== NCU03440 AP-2 complex subunit alpha in Neurospora crassa ==

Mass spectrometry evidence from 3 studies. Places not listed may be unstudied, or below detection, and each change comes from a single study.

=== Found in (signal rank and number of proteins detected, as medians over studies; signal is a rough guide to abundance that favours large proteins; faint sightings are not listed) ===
- mycelium — rank 990 of 3600 (1 study)
- cultured cells — rank 1600 of 3200 (2 studies, 1400 to 1900)
- conidia — rank 2500 of 3600 (1 study)